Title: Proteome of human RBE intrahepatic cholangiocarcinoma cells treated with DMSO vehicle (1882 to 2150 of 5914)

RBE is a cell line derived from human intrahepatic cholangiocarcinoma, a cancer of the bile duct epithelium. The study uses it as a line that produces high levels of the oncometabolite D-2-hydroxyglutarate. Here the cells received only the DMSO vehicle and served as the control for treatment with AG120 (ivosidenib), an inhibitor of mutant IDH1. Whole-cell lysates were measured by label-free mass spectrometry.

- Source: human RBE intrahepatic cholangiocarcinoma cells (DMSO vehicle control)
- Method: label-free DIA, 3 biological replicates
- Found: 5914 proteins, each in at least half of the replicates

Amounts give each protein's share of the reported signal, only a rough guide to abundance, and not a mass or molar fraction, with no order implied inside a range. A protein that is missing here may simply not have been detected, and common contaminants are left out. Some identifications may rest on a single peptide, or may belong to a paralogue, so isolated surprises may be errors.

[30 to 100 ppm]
- A0A0U1RQV5 – Eukaryotic translation initiation factor 6
- AATF [Q9NY61]
- ABCC4 [O15439]
- ABCF3 [Q9NUQ8]
- ACTR1A [P61163]
- ADA [P00813]
- ADGRG6 [Q86SQ4]
- ADO [Q96SZ5]
- AHSA1 [O95433]
- AIMP1 [Q12904]
- ALAD [P13716]
- ALDH1A1 [P00352]
- ALG10/ALG10B [Q5BKT4]
- ALKBH3 [Q96Q83]
- ANKHD1 [Q8IWZ3]
- AP2M1 [Q96CW1]
- AP3D1 [O14617]
- AP3M1 [Q9Y2T2]
- AQR [O60306]
- ARHGAP18 [Q8N392]
- ARHGEF2 [Q92974]
- ARHGEF7 [Q14155]
- ARL2 [P36404]
- ATG2B [Q96BY7]
- ATP6V1H [Q9UI12]
- BAG2 [O95816]
- BAZ1B [Q9UIG0]
- BCCIP [Q9P287]
- BCKDHA [P12694]
- BLVRB [P30043]
- CALD1 [E7EX44]
- CANT1 [Q8WVQ1]
- CAP2 [P40123]
- CARS1 [P49589]
- CASP6 [P55212]
- CASP8 [Q14790]
- CAV2 [P51636]
- CBR4 [Q8N4T8]
- CBX5 [P45973]
- CCDC85C [A6NKD9]
- CD276 [Q5ZPR3]
- CDC23 [Q9UJX2]
- CDKAL1 [Q5VV42]
- CENPV [Q7Z7K6]
- CFL2 [Q9Y281]
- CHID1 [Q9BWS9]
- CHMP2A [O43633]
- CLINT1 [Q14677]
- CLTA [P09496]
- CNN3 [Q15417]
- CNOT7 [Q9UIV1]
- CNPY4 [Q8N129]
- COA3 [Q9Y2R0]
- COA4 [Q9NYJ1]
- COPB1 [P53618]
- COPE [O14579]
- COTL1 [Q14019]
- CPSF2 [Q9P2I0]
- CRIP2 [P52943]
- CST3 [P01034]
- CSTF1 [Q05048]
- CSTF3 [Q12996]
- CTSB [P07858]
- CYP2S1 [Q96SQ9]
- CYP4F11 [Q9HBI6]
- DAZAP2 [Q15038]
- DDX24 [Q9GZR7]
- DDX41 [Q9UJV9]
- DENND4C [Q5VZ89]
- DHODH [Q02127]
- DHRS4 [Q9BTZ2]
- DHRS7B [Q6IAN0]
- DHX8 [Q14562]
- DKC1 [O60832]
- DLGAP5 [Q15398]
- DNAJC15 [Q9Y5T4]
- DNAJC19 [Q96DA6]
- DNAJC3 [Q13217]
- DNM3 [Q9UQ16]
- DUSP3 [P51452]
- DYNC1LI1 [Q9Y6G9]
- EDC3 [Q96F86]
- EIF2AK2 [P19525]
- EIF2B3 [Q9NR50]
- EIF2B4 [Q9UI10]
- EIF2B5 [Q13144]
- ELMO2 [Q96JJ3]
- ENY2 [Q9NPA8]
- EXOC8 [Q8IYI6]
- EXOSC1 [Q9Y3B2]
- EXOSC5 [Q9NQT4]
- FAM117B [Q6P1L5]
- FAM136A [Q96C01]
- FAM162A [Q96A26]
- FAM168A [Q92567]
- FHAD1 [B1AJZ9]
- FLOT2 [Q14254]
- FMC1 [Q96HJ9]
- FOXP1 [A0A0B4J2F3]
- GATD3 [P0DPI2]
- GCSH [P23434]
- GMPPB [Q9Y5P6]
- GPAA1 [O43292]
- GPS2 [Q13227]
- GPX1 [P07203]
- GSPT1 [P15170]
- GSS [P48637]
- GTF2F2 [P13984]
- H0Y858 – Toll-like receptor 9
- H1-10 [Q92522]
- HAGH [Q16775]
- HEATR3 [Q7Z4Q2]
- HEBP1 [Q9NRV9]
- HEXB [P07686]
- HIBCH [Q6NVY1]
- HINT2 [Q9BX68]
- HIP1R [O75146]
- IDI1 [Q13907]
- ILVBL [A1L0T0]
- ING5 [Q8WYH8]
- ISCA2 [Q86U28]
- ISYNA1 [Q9NPH2]
- ITPR3 [Q14573]
- KCTD5 [Q9NXV2]
- KIF2C [Q99661]
- KLC1 [Q07866]
- L3HYPDH [Q96EM0]
- LAMB1 [P07942]
- LAPTM4A [Q15012]
- LMAN2 [Q12907]
- LNPEP [Q9UIQ6]
- LRCH4 [O75427]
- LSS [P48449]
- LTV1 [Q96GA3]
- MAN2C1 [Q9NTJ4]
- MDN1 [Q9NU22]
- MED20 [Q9H944]
- MINPP1 [Q9UNW1]
- MKI67 [P46013]
- MPG [P29372]
- MPHOSPH10 [O00566]
- MRPL18 [Q9H0U6]
- MRPL22 [Q9NWU5]
- MRPS10 [P82664]
- MRPS12 [O15235]
- MTCH1 [Q9NZJ7]
- MYBBP1A [Q9BQG0]
- MYO18A [Q92614]
- NACC2 [Q96BF6]
- NBEAL2 [Q6ZNJ1]
- NDUFA8 [P51970]
- NDUFAF5 [Q5TEU4]
- NDUFB1 [O75438]
- NDUFS5 [O43920]
- NDUFV2 [P19404]
- NELFCD [Q8IXH7]
- NFKBIE [O00221]
- NIBAN1 [Q9BZQ8]
- NKIRAS2 [Q9NYR9]
- NMD3 [Q96D46]
- NOL6 [Q9H6R4]
- NOL7 [Q9UMY1]
- NRF1 [Q16656]
- NSFL1C [Q9UNZ2]
- NUDT8 [Q8WV74]
- NUP153 [P49790]
- OSBP [P22059]
- OSBPL3 [Q9H4L5]
- OSBPL8 [Q9BZF1]
- OSTC [Q9NRP0]
- OTUB1 [Q96FW1]
- OVCA2 [Q8WZ82]
- PARP4 [Q9UKK3]
- PCCA [P05165]
- PDCD6 [O75340]
- PDHA1 [P08559]
- PDPR [Q8NCN5]
- PHF5A [Q7RTV0]
- PIP4K2A [P48426]
- PLCB3 [Q01970]
- PLEKHA5 [Q9HAU0]
- PMVK [Q15126]
- POFUT1 [Q9H488]
- POLR3F [Q9H1D9]
- POR [P16435]
- PPIL1 [Q9Y3C6]
- PPIL4 [Q8WUA2]
- PPL [O60437]
- PPP2R5C [Q13362]
- PRCC [Q92733]
- PREB [Q9HCU5]
- PRMT1 [Q99873]
- PSMB4 [P28070]
- PSMG3 [Q9BT73]
- PTCD3 [Q96EY7]
- PTPRF [P10586]
- PTPRK [Q15262]
- PUS1 [Q9Y606]
- PYGM [P11217]
- RAB3GAP2 [Q9H2M9]
- RAD18 [Q9NS91]
- RBM34 [P42696]
- RBM6 [P78332]
- REXO2 [Q9Y3B8]
- RNF20 [Q5VTR2]
- ROCK2 [O75116]
- RRP1 [P56182]
- RRP15 [Q9Y3B9]
- SARS2 [Q9NP81]
- SART1 [O43290]
- SDSL [Q96GA7]
- SEC63 [Q9UGP8]
- SELENBP1 [Q13228]
- SGPL1 [O95470]
- SH3GLB2 [Q9NR46]
- SKIC3 [Q6PGP7]
- SLC30A9 [Q6PML9]
- SNAP23 [O00161]
- SNX6 [Q9UNH7]
- SPP2 [Q13103]
- SRC [P12931]
- SRP54 [P61011]
- SRP72 [O76094]
- SRPK2 [P78362]
- SRPRA [P08240]
- SSH3 [Q8TE77]
- SSR4 [P51571]
- STAMBP [O95630]
- STAU2 [Q9NUL3]
- STIM1 [Q13586]
- STRN [O43815]
- STRN3 [Q13033]
- STT3A [P46977]
- SUPT6H [Q7KZ85]
- SURF1 [Q15526]
- SVIL [O95425]
- TBL2 [Q9Y4P3]
- TIGAR [Q9NQ88]
- TM4SF18 [Q96CE8]
- TPX2 [Q9ULW0]
- TRIM47 [Q96LD4]
- TRIM56 [Q9BRZ2]
- TRIO [O75962]
- TRIP10 [Q15642]
- TRIP6 [Q15654]
- TRUB1 [Q8WWH5]
- TYMS [P04818]
- UACA [Q9BZF9]
- UBA6 [A0AVT1]
- UBE2O [Q9C0C9]
- UBR5 [O95071]
- URI1 [O94763]
- USE1 [Q9NZ43]
- USP39 [Q53GS9]
- UTP6 [Q9NYH9]
- UTRN [P46939]
- VCPIP1 [Q96JH7]
- VPS52 [Q8N1B4]
- VPS72 [Q15906]
- WASHC5 [Q12768]
- WDR12 [Q9GZL7]
- WDR18 [Q9BV38]
- WIPF2 [Q8TF74]
- WRAP53 [Q9BUR4]
- YBX3 [P16989]
- YIPF4 [Q9BSR8]
- ZC3H4 [Q9UPT8]
- ZC3H7A [Q8IWR0]
- ZIC2 [O95409]